(1->3)-beta-glucan endohydrolase (LOC100778892) in Glycine max [I1K775]

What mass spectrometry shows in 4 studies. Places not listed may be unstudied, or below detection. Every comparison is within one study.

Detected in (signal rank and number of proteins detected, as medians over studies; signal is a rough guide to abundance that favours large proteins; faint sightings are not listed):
* seed [#910 of 3500 (1 study)]
* radicle [#1900 of 3100 (1 study)]
* root [#2700 of 5500 (1 study)]
* leaf [#3300 of 7200 (1 study)]

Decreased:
* roots including hypocotyl of 4-day-old soybean seedlings, cultivar Enrei | flooding (2 days) vs non-flooded, in wild type | 1.6x (n=3)